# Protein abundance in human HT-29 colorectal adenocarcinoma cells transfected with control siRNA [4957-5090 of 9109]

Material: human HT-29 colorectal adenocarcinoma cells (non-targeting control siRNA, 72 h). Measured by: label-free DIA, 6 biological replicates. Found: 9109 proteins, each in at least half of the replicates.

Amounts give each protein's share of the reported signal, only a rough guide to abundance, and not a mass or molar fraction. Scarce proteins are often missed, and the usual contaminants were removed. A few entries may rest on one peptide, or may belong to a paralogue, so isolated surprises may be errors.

4957. RABEPK – Rab9 effector protein with kelch motifs [23 ppm]
4958. SH3BP2 – SH3 domain-binding protein 2 [23 ppm]
4959. KIFAP3 – Kinesin-associated protein 3 [23 ppm]
4960. RBM19 – Probable RNA-binding protein 19 [23 ppm]
4961. PNISR – Arginine/serine-rich protein PNISR [23 ppm]
4962. PICK1 – PRKCA-binding protein [23 ppm]
4963. TIMMDC1 – Complex I assembly factor TIMMDC1, mitochondrial [23 ppm]
4964. TCP11L2 – T-complex protein 11-like protein 2 [23 ppm]
4965. BCAR3 – Breast cancer anti-estrogen resistance protein 3 [23 ppm]
4966. PRXL2B – Prostamide/prostaglandin F synthase [23 ppm]
4967. CEP170B – Centrosomal protein of 170 kDa protein B [23 ppm]
4968. PHF8 – Histone lysine demethylase PHF8 [23 ppm]
4969. SDHAF2 – Succinate dehydrogenase assembly factor 2, mitochondrial [23 ppm]
4970. TFPI – Tissue factor pathway inhibitor [23 ppm]
4971. TDP2 – Tyrosyl-DNA phosphodiesterase 2 [23 ppm]
4972. FAM133A – Protein FAM133A [23 ppm]
4973. DUS1L – tRNA-dihydrouridine(16/17) synthase [NAD(P)(+)]-like [23 ppm]
4974. CCNB2 – G2/mitotic-specific cyclin-B2 [23 ppm]
4975. SELENOH – Selenoprotein H [23 ppm]
4976. MED8 – Mediator of RNA polymerase II transcription subunit 8 [23 ppm]
4977. CBLL1 – E3 ubiquitin-protein ligase Hakai [23 ppm]
4978. MCAM – Cell surface glycoprotein MUC18 [23 ppm]
4979. CDKN1B – Cyclin-dependent kinase inhibitor 1B [23 ppm]
4980. SLC35C1 – GDP-fucose transporter 1 [23 ppm]
4981. GLRX – Glutaredoxin-1 [23 ppm]
4982. ATP6V0D2 – V-type proton ATPase subunit d 2 [23 ppm]
4983. NCKIPSD – NCK-interacting protein with SH3 domain [23 ppm]
4984. NRBP2 – Nuclear receptor-binding protein 2 [23 ppm]
4985. TBC1D30 – TBC1 domain family member 30 [23 ppm]
4986. FAM3D – Protein FAM3D [23 ppm]
4987. MTMR4 – Phosphatidylinositol-3,5-bisphosphate 3-phosphatase MTMR4 [22 ppm]
4988. POLR3D – DNA-directed RNA polymerase III subunit RPC4 [22 ppm]
4989. KCMF1 – E3 ubiquitin-protein ligase KCMF1 [22 ppm]
4990. DEPTOR – DEP domain-containing mTOR-interacting protein [22 ppm]
4991. STIL – SCL-interrupting locus protein [22 ppm]
4992. E2F4 – Transcription factor E2F4 [22 ppm]
4993. TSC2 – Tuberin [22 ppm]
4994. ZFAND6 – AN1-type zinc finger protein 6 [22 ppm]
4995. GEMIN7 – Gem-associated protein 7 [22 ppm]
4996. NDUFAF1 – Complex I intermediate-associated protein 30, mitochondrial [22 ppm]
4997. PPP1R11 – E3 ubiquitin-protein ligase PPP1R11 [22 ppm]
4998. ATRIP – ATR-interacting protein [22 ppm]
4999. DDX55 – ATP-dependent RNA helicase DDX55 [22 ppm]
5000. XPO6 – Exportin-6 [22 ppm]
5001. TRPM7 – Transient receptor potential cation channel subfamily M member 7 [22 ppm]
5002. DHTKD1 – 2-oxoadipate dehydrogenase complex component E1 [22 ppm]
5003. KDM5D – Lysine-specific demethylase 5D [22 ppm]
5004. CHD8 – Chromodomain-helicase-DNA-binding protein 8 [22 ppm]
5005. DLGAP5 – Disks large-associated protein 5 [22 ppm]
5006. ZNHIT6 – Box C/D snoRNA protein 1 [22 ppm]
5007. TMEM106B – Transmembrane protein 106B [22 ppm]
5008. COQ9 – Ubiquinone biosynthesis protein COQ9, mitochondrial [22 ppm]
5009. ARHGAP32 – Rho GTPase-activating protein 32 [22 ppm]
5010. HSF1 – Heat shock factor protein 1 [22 ppm]
5011. SPECC1L – Cytospin-A [22 ppm]
5012. TAF4 – Transcription initiation factor TFIID subunit 4 [22 ppm]
5013. USE1 – Vesicle transport protein USE1 [22 ppm]
5014. BICD1 – Protein bicaudal D homolog 1 [22 ppm]
5015. PPP1R18 – Phostensin [22 ppm]
5016. OTUD7B – OTU domain-containing protein 7B [22 ppm]
5017. NCOR1 – Nuclear receptor corepressor 1 [22 ppm]
5018. DAXX – Death domain-associated protein 6 [22 ppm]
5019. MTERF3 – Transcription termination factor 3, mitochondrial [22 ppm]
5020. CD14 – Monocyte differentiation antigen CD14 [22 ppm]
5021. MBD3 – Methyl-CpG-binding domain protein 3 [22 ppm]
5022. FEM1B – Protein fem-1 homolog B [22 ppm]
5023. PHF23 – PHD finger protein 23 [22 ppm]
5024. IL1RN – Interleukin-1 receptor antagonist protein [22 ppm]
5025. BAG5 – BAG family molecular chaperone regulator 5 [22 ppm]
5026. RANBP10 – Ran-binding protein 10 [22 ppm]
5027. GSTZ1 – Maleylacetoacetate isomerase [22 ppm]
5028. MYO10 – Unconventional myosin-X [22 ppm]
5029. FAM20B – Glycosaminoglycan xylosylkinase [22 ppm]
5030. PDP1 – [Pyruvate dehydrogenase [acetyl-transferring]]-phosphatase 1, mitochondrial [22 ppm]
5031. GTF2A2 – Transcription initiation factor IIA subunit 2 [22 ppm]
5032. GOLGA5 – Golgin subfamily A member 5 [22 ppm]
5033. HAX1 – HCLS1-associated protein X-1 [22 ppm]
5034. BRAP – BRCA1-associated protein [22 ppm]
5035. ITFG1 – T-cell immunomodulatory protein [22 ppm]
5036. PHKB – Phosphorylase b kinase regulatory subunit beta [22 ppm]
5037. FCHO2 – F-BAR domain only protein 2 [22 ppm]
5038. SLITRK6 – SLIT and NTRK-like protein 6 [22 ppm]
5039. TNFAIP8 – Tumor necrosis factor alpha-induced protein 8 [22 ppm]
5040. MBD2 – Methyl-CpG-binding domain protein 2 [22 ppm]
5041. PAFAH2 – Platelet-activating factor acetylhydrolase 2, cytoplasmic [22 ppm]
5042. UBB/UBC – Polyubiquitin-B [22 ppm]
5043. POLA2 – DNA polymerase alpha subunit B [22 ppm]
5044. SIRT2 – NAD-dependent protein deacetylase sirtuin-2 [22 ppm]
5045. CHCHD7 – Coiled-coil-helix-coiled-coil-helix domain-containing protein 7 [22 ppm]
5046. PUS3 – tRNA pseudouridine(38/39) synthase [22 ppm]
5047. AMDHD2 – N-acetylglucosamine-6-phosphate deacetylase [22 ppm]
5048. ESRRB – Steroid hormone receptor ERR2 [22 ppm]
5049. NOM1 – Nucleolar MIF4G domain-containing protein 1 [22 ppm]
5050. TONSL – Tonsoku-like protein [22 ppm]
5051. CDCA5 – Sororin [22 ppm]
5052. ZFP91 – E3 ubiquitin-protein ligase ZFP91 [22 ppm]
5053. NEK3 – Serine/threonine-protein kinase Nek3 [22 ppm]
5054. KDELR3 – ER lumen protein-retaining receptor 3 [22 ppm]
5055. SMC6 – Structural maintenance of chromosomes protein 6 [22 ppm]
5056. CLDN12 – Claudin-12 [22 ppm]
5057. MLF2 – Myeloid leukemia factor 2 [22 ppm]
5058. WBP2 – WW domain-binding protein 2 [22 ppm]
5059. WDR48 – WD repeat-containing protein 48 [22 ppm]
5060. CASP2 – Caspase-2 [22 ppm]
5061. ARHGEF18 – Rho guanine nucleotide exchange factor 18 [22 ppm]
5062. GATA6 – Transcription factor GATA-6 [22 ppm]
5063. FARS2 – Phenylalanine--tRNA ligase, mitochondrial [22 ppm]
5064. HERC1 – Probable E3 ubiquitin-protein ligase HERC1 [22 ppm]
5065. CAVIN1 – Caveolae-associated protein 1 [22 ppm]
5066. DOHH – Deoxyhypusine hydroxylase [22 ppm]
5067. UHRF2 – E3 ubiquitin-protein ligase UHRF2 [22 ppm]
5068. SH3BP4 – SH3 domain-binding protein 4 [22 ppm]
5069. BOD1L1 – Biorientation of chromosomes in cell division protein 1-like 1 [22 ppm]
5070. MICALL2 – MICAL-like protein 2 [22 ppm]
5071. NGDN – Neuroguidin [22 ppm]
5072. PGPEP1 – Pyroglutamyl-peptidase 1 [22 ppm]
5073. STX17 – Syntaxin-17 [22 ppm]
5074. DDR1 – Epithelial discoidin domain-containing receptor 1 [22 ppm]
5075. EEPD1 – Endonuclease/exonuclease/phosphatase family domain-containing protein 1 [22 ppm]
5076. WDR4 – tRNA (guanine-N(7)-)-methyltransferase non-catalytic subunit WDR4 [22 ppm]
5077. FAM234A – Protein FAM234A [22 ppm]
5078. EXTL2 – Exostosin-like 2 [22 ppm]
5079. GXYLT1 – Glucoside xylosyltransferase 1 [22 ppm]
5080. MPRIP – Myosin phosphatase Rho-interacting protein [21 ppm]
5081. OGFOD1 – Prolyl 3-hydroxylase OGFOD1 [21 ppm]
5082. UPF3A – Regulator of nonsense transcripts 3A [21 ppm]
5083. ABCB10 – ATP-binding cassette sub-family B member 10, mitochondrial [21 ppm]
5084. LENG1 – Leukocyte receptor cluster member 1 [21 ppm]
5085. MT2A – Metallothionein-2 [21 ppm]
5086. PXMP4 – Peroxisomal membrane protein 4 [21 ppm]
5087. KIF14 – Kinesin-like protein KIF14 [21 ppm]
5088. RMC1 – Regulator of MON1-CCZ1 complex [21 ppm]
5089. POP7 – Ribonuclease P protein subunit p20 [21 ppm]
5090. CNTNAP5 – Contactin-associated protein-like 5 [21 ppm]